== Mus musculus Plscr1 – Phospholipid scramblase 1 ==

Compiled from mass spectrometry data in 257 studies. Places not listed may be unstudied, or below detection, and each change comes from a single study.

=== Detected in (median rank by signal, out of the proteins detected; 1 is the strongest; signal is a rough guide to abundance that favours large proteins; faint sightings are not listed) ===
mast cells	no. 140 of 6600 (1 study)
kidney glomerulus	no. 200 of 8800 (1 study)
pancreatic cancer cells	no. 320 of 7100 (1 study)
glomerular endothelial cells	no. 300 of 4000 (1 study)
feces	no. 59 of 140 (1 study)
mesangial cells	no. 450 of 3500 (1 study)
Hoxb8-derived neutrophils	no. 650 of 3900 (1 study)
intestinal epithelial cells	no. 960 of 7300 (1 study)
AML12 cells	no. 800 of 4100 (3 studies, 610 to 1400)
Hepa 1-6 cells	no. 1100 of 6100 (2 studies, 600 to 1600)
feces (microbial community with Mus musculus)	no. 400 of 750 (1 study)
hepatoma cells	no. 1500 of 8600 (1 study)
glomerulus	no. 1000 of 4100 (4 studies, 120 to 1100)
synovial fluid cells	no. 930 of 3100 (1 study)
femur	no. 1300 of 6200 (1 study)
forearm bone	no. 1400 of 6400 (1 study)
pelvis	no. 1400 of 6100 (1 study)
RIL-175 cells	no. 790 of 1900 (1 study)
hematopoietic progenitor cells	no. 1500 of 6600 (1 study)
natural killer cells	no. 1400 of 4600 (2 studies, 530 to 2200)
bone marrow neutrophils	no. 1300 of 4000 (3 studies, 1200 to 2600)
lung neutrophils	no. 1400 of 4000 (2 studies, 950 to 1800)
colon epithelium (Mus musculus with Citrobacter rodentium)	no. 1700 of 6300 (1 study)
cortex	no. 1800 of 6700 (1 study)
hepatocytes	no. 2000 of 7100 (2 studies, 690 to 3300)
lung	no. 1800 of 6000 (12 studies, middle half 1400 to 2200)
LM3 cells	no. 1800 of 5800 (1 study)
intestine	no. 2100 of 7600 (3 studies, 1400 to 2700)
liver-recruited macrophages	no. 1600 of 4600 (1 study)
small cell lung cancer cells	no. 1800 of 5700 (1 study)
spinal cord macrophages	no. 2300 of 8400 (1 study)
EpH4 cells	no. 1100 of 1800 (1 study)
colon epithelial cells	no. 1800 of 4700 (5 studies, 1300 to 3900)
alveolar macrophages	no. 1700 of 4000 (1 study)
pulmonary artery smooth muscle cells	no. 1200 of 2200 (1 study)
pancreatic cancer organoids	no. 1900 of 5100 (1 study)
podocytes	no. 1600 of 3500 (1 study)
glomeruli	no. 2700 of 9700 (1 study)
N9 microglia	no. 2200 of 6300 (1 study)
kidney tubules	no. 2200 of 6100 (2 studies)
C2C12 cells	no. 2200 of 6100 (2 studies, 2000 to 2400)
skin fibroblasts	no. 2100 of 5400 (1 study)
iKras PDAC cells	no. 2100 of 5100 (1 study)
Ba/F3 cells	no. 2200 of 5700 (1 study)
MH22a cells	no. 2400 of 6300 (1 study)
calvaria	no. 2000 of 4600 (1 study)
colon	no. 2600 of 7500 (5 studies, 1500 to 3100)
intestinal organoids	no. 2100 of 4600 (3 studies, 1200 to 2200)
Th17 cells	no. 1700 of 3100 (1 study)
gonadal white adipocytes	no. 2700 of 7600 (1 study)
T-cell blasts	no. 2000 of 4100 (1 study)
MEF cells	no. 2300 of 5100 (1 study)
splenic red pulp macrophages	no. 2600 of 6400 (1 study)
Hoxb8-FL cells	no. 1700 of 2600 (1 study)
prostate	no. 1800 of 3100 (2 studies, 1800 to 1900)
CD8+ T cells	no. 2700 of 6800 (9 studies, middle half 2400 to 3400)
NIH-3T3 cells	no. 2500 of 5500 (2 studies)
bone marrow-derived macrophages	no. 2800 of 7200 (2 studies, 2600 to 3100)
bone marrow-derived dendritic cells	no. 1900 of 3200 (1 study)
lung tumor	no. 2500 of 5500 (1 study)
jejunum	no. 3000 of 7600 (2 studies, 1100 to 4900)
KPK cells	no. 2100 of 3700 (1 study)
mIMCD3 cells	no. 2600 of 5400 (1 study)
B cells	no. 3100 of 7500 (1 study)
tenocytes	no. 2800 of 6200 (1 study)
preCFU-E bone marrow progenitors	no. 2400 of 4400 (1 study)
blood myeloid cells	no. 2800 of 6000 (1 study)
heart	no. 2900 of 6500 (3 studies, 1600 to 4400)
alveolar type 2 cells	no. 2300 of 3700 (1 study)
cytotoxic T cells	no. 3100 of 6600 (5 studies, 2600 to 4400)
embryonic stem cells	no. 2900 of 5700 (11 studies, middle half 2400 to 3100)
small intestine epithelium	no. 2500 of 4200 (2 studies, 2100 to 2900)
KP-1 cells	no. 2400 of 3600 (1 study)
embryonic fibroblasts	no. 3300 of 6900 (10 studies, middle half 2500 to 4700)
liver	no. 3000 of 5700 (38 studies, middle half 2500 to 3700)
NCU10K cells	no. 2400 of 3600 (1 study)
kidney	no. 3100 of 6200 (10 studies, middle half 2200 to 3400)
Pfa1 cells	no. 2600 of 4100 (1 study)
lymph node T cells	no. 3400 of 7000 (1 study)
BV-2 cells	no. 3400 of 7100 (2 studies, 3300 to 3600)
thoracic aorta	no. 3700 of 7900 (1 study)
blood basophils	no. 2500 of 3700 (1 study)
preMegE bone marrow progenitors	no. 2700 of 4200 (1 study)
colon (Mus musculus with Citrobacter rodentium)	no. 2900 of 4700 (1 study)
spleen	no. 3800 of 8100 (5 studies, 3400 to 5800)
stomach	no. 3700 of 8000 (2 studies, 3000 to 4500)
retina	no. 3300 of 6100 (3 studies, 1800 to 4700)
LLC cells	no. 3200 of 5500 (1 study)
proximal colon	no. 3400 of 5900 (1 study)
GT1-7 cells	no. 2900 of 4200 (1 study)
fibroblasts	no. 3900 of 7900 (1 study)
somites	no. 3900 of 7500 (1 study)
IMG microglial cells	no. 3900 of 7700 (2 studies, 3300 to 4600)
CD4+ T cells	no. 3900 of 7500 (2 studies, 3300 to 4500)
peritoneal mast cells	no. 3100 of 4700 (1 study)
activated splenocytes	no. 3300 of 5000 (1 study)
T cells	no. 4000 of 7400 (1 study)
ileum	no. 3600 of 6100 (1 study)
cortical astrocytes	no. 3800 of 6500 (1 study)
hypothalamus	no. 3600 of 6000 (1 study)
forebrain	no. 4100 of 7600 (1 study)
B16 cells	no. 3600 of 5600 (1 study)
liver sinusoidal endothelial cells	no. 3900 of 6500 (1 study)
neural retina	no. 3800 of 6200 (2 studies, 2900 to 4800)
sciatic nerve	no. 4100 of 7000 (3 studies, 3800 to 4200)
heart left ventricle	no. 3500 of 5100 (1 study)
posterior presomitic mesoderm	no. 4200 of 7400 (1 study)
embryo	no. 3800 of 5700 (1 study)
visceral adipose tissue	no. 4700 of 8700 (1 study)
B16-F10 cells	no. 4300 of 7400 (1 study)
anterior presomitic mesoderm	no. 4400 of 7500 (1 study)
lung fibroblasts	no. 4200 of 7100 (1 study)
ovary	no. 3900 of 5900 (1 study)
cerebellum	no. 4300 of 7000 (2 studies, 4000 to 4600)
preosteoclasts	no. 3900 of 5600 (1 study)
ML-1 cells	no. 4400 of 7000 (1 study)
distal colon	no. 4100 of 6000 (1 study)
brain	no. 4600 of 7700 (2 studies, 3600 to 5600)
pancreatic islets	no. 4500 of 7200 (2 studies, 3500 to 5400)
CGR8 cells	no. 4100 of 6000 (1 study)
subcutaneous adipose tissue	no. 4900 of 8700 (1 study)
spinal cord stem cell cultures	no. 4700 of 7700 (1 study)
thymus	no. 4700 of 7900 (2 studies, 4700 to 4800)
pluripotent stem cells	no. 4600 of 7000 (1 study)
dorsal root ganglion	no. 5400 of 8800 (2 studies, 4400 to 6300)
Th2 cells	no. 5000 of 7200 (1 study)
blood progenitor cells	no. 5400 of 8300 (1 study)
brown adipose tissue	no. 5400 of 7900 (1 study)

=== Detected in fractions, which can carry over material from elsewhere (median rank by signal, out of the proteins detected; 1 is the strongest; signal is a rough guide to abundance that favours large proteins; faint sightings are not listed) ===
T-cell blasts, exosomes	no. 67 of 3100 (1 study)
4T1 cells, small extracellular vesicles	no. 100 of 3300 (2 studies)
HCA1 hepatocellular carcinoma cells, extracellular vesicles	no. 81 of 560 (1 study)
B16-F10 cells, extracellular vesicles	no. 180 of 1300 (1 study)
T-cell blasts, T-cell immunological synaptosomes	no. 300 of 3300 (1 study)
4T1 cells, big extracellular vesicles	no. 140 of 620 (1 study)
cytotoxic T cells, extracellular vesicles	no. 310 of 1500 (1 study)
hepatic stellate cells, membranes	no. 550 of 3900 (1 study)
small intestinal epithelial cells, membranes	no. 860 of 6400 (1 study)
dermal microvascular endothelial cells, extracellular vesicles	no. 720 of 3300 (1 study)
bone marrow neutrophils, neutrophil extracellular traps	no. 940 of 4600 (1 study)
brain microvessels, microvascular fragments	no. 1300 of 9100 (1 study)
lung, extracellular vesicles	no. 860 of 3600 (1 study)
bone marrow neutrophils, neutrophil extracellular traps (Mus musculus with SFTS virus)	no. 1300 of 4200 (1 study)
bone marrow, membranes	no. 2000 of 8900 (1 study)

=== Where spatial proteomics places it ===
plasma membrane	liver, E14TG2a cells

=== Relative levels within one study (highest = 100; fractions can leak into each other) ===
glomerular endothelial cells 100, mesangial cells 73, podocytes 8
kidney 100, liver 98, brain 34
lung 100
BV-2 cells 100, cultured microglia 19
fractions of 4T1 cells: small extracellular vesicles 100, motile vesicles 66, blebbisomes 37, large extracellular vesicles 32, down to 2800 g pellet 25

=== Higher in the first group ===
Lactobacillus reuteri lysate vs untreated, day 2 of differentiation, in 3T3-L1 adipocytes differentiated in culture: 2× (n=4)
Lactobacillus reuteri lysate vs untreated, day 8 of differentiation, in 3T3-L1 adipocytes differentiated in culture: 7× (n=4)
LPS + IL-4 stimulation vs naive, in primary B cells from mouse lymph nodes, activated in culture: quantified only in LPS + IL-4 (n=3)
activated vs naive, in primary B cells from mouse lymph nodes: quantified only in Activated control (n=3)
LPS and IL-4 (24 h) vs naive, in CD19+ B cells sorted from lymph nodes of adult C57BL/6 mice: quantified only in LPS + IL-4 (n=3)
anti-CD40 (40 h) vs naive, in B cells purified from lymph nodes of adult C57BL/6 mice: quantified only in CD40 (n=3)
anti-CD40 + IL-4 (40 h) vs naive, in B cells purified from lymph nodes of adult C57BL/6 mice: quantified only in CD40 + IL-4 (n=3)
anti-IgM (40 h) vs naive, in B cells purified from lymph nodes of adult C57BL/6 mice: quantified only in IgM (n=3)
anti-IgM + anti-CD40 (40 h) vs naive, in B cells purified from lymph nodes of adult C57BL/6 mice: quantified only in IgM + CD40 (n=3); this study has 2 more such comparisons
Compound 27 Elovl1 inhibitor (5 days) vs vehicle, in cytoplasmic fraction of bone marrow cells from INR leukemic mice co-cultured with bone marrow endothelial cells: 1.8× (n=3)
LPS plus dexamethasone vs LPS alone (24 h), in bone marrow-derived macrophages differentiated in vitro with M-CSF from C57BL/6J mice: 1.6× (n=4)
CD3/CD28 activation for 24 h vs non-stimulated, empty vector, in primary CD4+ T cells from mice transduced with an empty vector: 3.1× (n=4)
CD3/CD28 activation for 48 h vs non-stimulated, empty vector, in primary CD4+ T cells from mice transduced with an empty vector: 1.9× (n=4)
Dot1l knockout vs wild type, in mouse CD8 T cells activated and expanded in culture for 8 days: 2.7× (n=4)
SGC-0946 vs DMSO, in mouse CD8 T cells activated and expanded in culture for 8 days: 2.2× (n=4)
CD3/CD28 stimulation for 48 h vs not stimulated, Foxk1 knockout, in CD8+ T cells from wild-type mice: quantified only in KO 48 h (n=4)
germ-free vs conventional microbiota, in cecum of adult female C57BL/6J mice: 3.3× (n=7)
DSS colitis day 10 vs healthy, in decellularized extracellular matrix of colon from mice: 6× (n=5)
DSS colitis day 38 vs healthy, in decellularized extracellular matrix of colon from mice: 5.5× (n=5)
Citrobacter rodentium infection (14 days) vs uninfected, in epithelial Dhps-deleted mice, in isolated colonic epithelial cells of mice: 2.1× (n=3)
wild-type C. rodentium-attached cells (6 dpi) vs uninfected, in EpCAM+ colonic epithelial cells sorted from distal colon of C57BL/6 mice: 1.6× (n=3)
CRM12 C. rodentium-attached cells (6 dpi) vs uninfected, in EpCAM+ colonic epithelial cells sorted from distal colon of C57BL/6 mice: 1.6× (n=3)
anti-CD3 restimulation (4.5 h) vs IL-2 maintained unstimulated, both untreated, in mouse cytotoxic T lymphocytes (CD8+ effector T cells) expanded in culture: 1.6× (n=4)
treated vs untreated, in distal colon of mice: 2.6× (n=8)
day 3 vs day 0 of reprogramming, wild-type, in mouse embryonic fibroblasts and early iPSC colonies during reprogramming with Yamanaka factors: 2.2× (n=3)
Lonp1 siRNA knockdown (48 h) vs non-targeting siRNA, in immortalized mouse embryonic fibroblasts: quantified only in LONP1 KD (n=3)
2i + LIF medium vs serum + LIF medium, in 46C mouse embryonic stem cells: 2× (n=2)
Rbm20-R636Q homozygous (DCM) vs wild type, both given PBS, in hearts of mice: 1.6× (n=4)
Rbm20 P635L knock-in vs wild type, in NP-40 soluble fraction of left ventricles of 14-17 week old mice: 1.5× (n=6)
Rbm20 R636Q knock-in vs wild type, in NP-40 soluble fraction of left ventricles of 14-17 week old mice: 1.6× (n=6)
day 4 neutrophils vs day 0 progenitors, control cells, in neutrophils differentiated from mouse Hoxb8 cells for 4 days vs mouse Hoxb8 cell-derived progenitors, before differentiation: 9.3× (n=3)
LPS (24 h) vs untreated, in Kdm5b knockout cells, in immortalized adult-derived mouse microglial (IMG) cells: 1.5× (n=3)
LPS (6 h) vs untreated, in immortalized mouse macrophages (wild type): 3× (n=3)
LPS (24 h) vs untreated, in immortalized mouse macrophages (wild type): 3.1× (n=3)
LPS (6 h) vs untreated, in MARCKS knockout cells, in immortalized mouse macrophages with CRISPR MARCKS knockout: 4.5× (n=3)
LPS (24 h) vs untreated, in MARCKS knockout cells, in immortalized mouse macrophages with CRISPR MARCKS knockout: 7.2× (n=3)
wild-type Citrobacter rodentium infection vs uninfected, in intestinal epithelial cells isolated from the colon of mice: 1.3× (n=2)
differentiated enterocyte-like state (Wnt inhibition with IWP-2) vs crypt-like state (Wnt stimulation with CHIR99021), in mini-gut organoids grown from mouse Lgr5+ intestinal stem cells in Matrigel: 2.3× (n=3)
differentiated (Wnt inhibition, IWP-2) vs crypt-like (Wnt stimulation, CHIR99021), in mini-gut organoids grown in Matrigel from mouse Lgr5+ intestinal stem cells: 2.4× (n=3)
sepsis-associated acute kidney injury vs sepsis without kidney injury, both 24 h after LPS, in kidney of adult male C57BL/6 mice: 2× (n=6)
ischemia-reperfusion injury vs sham, both on control diet, in kidney of male mice: 1.7× (n=3)
CCl4 vs olive oil control, in liver of male C57BL/6 mice: 1.5× (n=3)
HPRT1 DsiRNA lipid nanoparticles vs no lipid nanoparticles, wild type, in liver of mice: 3× (n=3)
HPRT1 DsiRNA lipid nanoparticles vs no lipid nanoparticles, LDLR knockout, in liver of mice: 2.4× (n=3)
hepatocyte Tsc1 knockout vs wild type, in livers of adult female mice after 24 h fasting: 1.5× (n=4)
hepatocyte Tsc1 knockout with RagA GTP vs wild type, in livers of adult female mice after 24 h fasting: 2.1× (n=4)
Suox knockout vs wild type, in liver of mice: 2.6× (n=5)
hepatocyte-specific Atg7 knockout vs control, in cytoplasmic fraction of livers from 3-month-old C57BL/6 mice: 3.6×
hepatocyte Atg7 knockout with p62 S351A vs control, in cytoplasmic fraction of livers from 3-month-old C57BL/6 mice: 3×
hepatocyte Atg7 knockout with p62 T352A vs control, in cytoplasmic fraction of livers from 3-month-old C57BL/6 mice: 3.2×
C26 tumour-bearing cachexia vs PBS control, both vehicle-treated, in liver of adult male CD2F1 mice: 1.9× (n=4)
450 mOsm/l medium vs 350 mOsm/l control, both at 37 °C, in quiescent primary lung fibroblasts from mice, grown to confluence in culture: 1.6× (n=2)
IgE and IL-33 vs untreated, in cultured primary mouse mast cells: 1.5× (n=4)
osmotic stress (sucrose 450 mosm/L, 24 h) vs control medium, both Bpgm knockdown, in mouse embryonic fibroblast (MEF) cells: 1.8× (n=5)
cerulein-induced acute pancreatitis vs sham, in pancreas of mice: 2.6× (n=6)
IFN-γ activation vs resting, in phagosomes isolated from RAW264.7 mouse macrophages: 2.7× (n=3)
imiquimod with vehicle gel vs vehicle gel only, in back skin of adult mice: 2.2× (n=6)
dietary restriction vs ad libitum feeding, in small intestinal crypts of young mice: 1.7× (n=4)
fluvastatin pre-treatment vs none, both LPS + IL-4 in normal medium, in splenic B cells from adult C57BL/6J mice: 1.7× (n=4)

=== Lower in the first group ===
TLR9 ligand added vs none, in wild-type B cells stimulated with anti-IgM and anti-CD40, in splenic CD23+ B cells from mice, purified and stimulated in vitro: 1.3× (n=4)
TLR9 ligand added vs none, in Rock1 knockout B cells stimulated with anti-IgM and anti-CD40, in splenic CD23+ B cells from mice, purified and stimulated in vitro: 1.4× (n=4)
Igf2 GGCT motif deletion vs wild type, in C2C12 mouse myoblast cell lysates: 1.8×
PD184352 (2 uM) vs no inhibitor, both GP33-stimulated for 24 h, in CD8 T cells sorted from lymph nodes of P14 TCR-transgenic mice after in vitro peptide stimulation: 5.6× (n=3)
ZNG1 mutant vs wild type, both with Beng50, in cultured mouse cells with mutant ZNG1 vs cultured mouse cells with wild-type ZNG1: 1.6× (n=4)
cycloheximide vs none, during 4.5 h anti-CD3 restimulation, wild type, in in vitro activated cytotoxic T lymphocytes from mouse, maintained in IL-2: 1.8× (n=4)
doxycycline (4.5 h) vs untreated, both restimulated with anti-CD3, in mouse cytotoxic T lymphocytes (CD8+ effector T cells) expanded in culture: 1.6× (n=4)
day 3 vs day 0 of reprogramming, CYLD-deficient, in mouse embryonic fibroblasts and early iPSC colonies during reprogramming with Yamanaka factors: 1.7× (n=3)
48 h of epiblast-like cell induction vs untreated, in mouse embryonic stem cells (E14TG2a) differentiated towards epiblast-like cells: 2.5× (n=4)
72 h of epiblast-like cell induction vs untreated, in mouse embryonic stem cells (E14TG2a) differentiated towards epiblast-like cells: 2.8× (n=4)
serum/LIF steady state vs 2iL ground state, in mouse E14Tg2a embryonic stem cells: quantified only in 2iL ground state (n=3)
epiblast-like stem cells (72 h) vs 2iL ground state, in mouse E14Tg2a embryonic stem cells: quantified only in 2iL ground state (n=3)
2iL to serum/LIF for 1 day vs 2iL, in mouse E14Tg2a embryonic stem cells: quantified only in 2iL ground state (n=3)
2iL to serum/LIF for 3 days vs 2iL, in mouse E14Tg2a embryonic stem cells: quantified only in 2iL ground state (n=3)
48 h vs 0 h, in mouse embryonic stem cell-derived gastruloids: 1.7× (n=3)
72 h vs 0 h, in mouse embryonic stem cell-derived gastruloids: quantified only in 0 h (n=3)
Mycobacterium tuberculosis infection (MOI 5, 24 h) vs uninfected, in J774.2 mouse macrophage cells: 1.6× (n=3)
ethanol vs untreated, in wild-type cells, in mouse kidney medullary (KM) cells: quantified only in WT untreated (n=3)
NPLC0393 vs no NPLC0393, both with CCl4, in liver of male C57BL/6 mice: 1.7× (n=3)
IL-4 vs untreated, in cultured primary mouse mast cells: 1.6× (n=4)
ERK inhibitor (24 h) vs DMSO, in primary myoblasts isolated from mouse gastrocnemius muscle and expanded in culture: 3.5× (n=3)
anti-IL-17RA antibody vs vehicle gel, both with imiquimod, in back skin of adult mice: 1.6× (n=6)

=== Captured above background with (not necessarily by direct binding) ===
FZD4-BioID pull-down vs GFP-BioID pull-down, in streptavidin pull-downs of V5-FZD4-BioID from mouse bEnd.3 brain endothelial cells vs streptavidin pull-downs of GFP-BioID from mouse bEnd.3 brain endothelial cells: 3× (n=2)
hydroxylamine-treated vs no-hydroxylamine control, untreated cells, in acyl-biotin exchange pull-downs from immortalized mouse bone marrow-derived macrophages: quantified only in untreated HA+ (n=3)
hydroxylamine-treated vs no-hydroxylamine control, LPS-stimulated cells, in acyl-biotin exchange pull-downs from immortalized mouse bone marrow-derived macrophages: quantified only in LPS HA+ (n=3)
LysoTag (L+) lysosome IP vs control (L-) IP, in lysosome immunoprecipitates from liver of adult mice: 63× (n=3)
Nedd4-2-GFP pull-down vs GFP alone, both treated with MG132 and chloroquine for 4 h, in anti-GFP pull-downs from mouse mCCD cortical collecting duct cells: 34× (n=3)
3XFLAG-YAP pull-down vs 3XFLAG-Ruby pull-down, in anti-FLAG pull-downs from conditionally immortalized mouse podocytes (hsMPs) expressing 3XFLAG-tagged protein: quantified only in YAP bait (n=5)

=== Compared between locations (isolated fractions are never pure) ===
MoVes vs large EVs, in extracellular vesicles from mouse 4T1 breast cancer cells: 1.7× higher (n=3)
cTECs vs mTECs, in Mus musculus: 1.3× lower (n=3)
villi vs crypts, both pair-fed, in Mus musculus: 2.6× higher (n=7)
kidney vs brain, in Mus musculus: 2.9× higher (n=2)
liver vs brain, in Mus musculus: 2.9× higher (n=2)
lung vs liver, ZT7, in Mus musculus nuclear extract: 4.6× higher (n=3)
lung vs liver, ZT10, in Mus musculus nuclear extract: 4.1× higher (n=3)
podocytes vs endothelial cells, in Mus musculus: 10× lower (n=5)
TIS vs parental cell lysate, in Mus musculus T-cell blasts: 30× higher (n=3)
exosomes vs parental cell lysate, in Mus musculus T-cell blasts: 280× higher (n=3)
TIS vs parental cell lysate, in Mus musculus T-cell blasts: 57× higher (n=3)
exosomes vs parental cell lysate, in Mus musculus T-cell blasts: 51× higher (n=3)

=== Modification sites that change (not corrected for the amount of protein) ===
S258 phosphorylation (Q9JJ00): ruxolitinib and EPO vs EPO alone, wild-type JAK2, in mouse Ba/F3 pro-B cells expressing JAK2: 1.9× lower (n=4)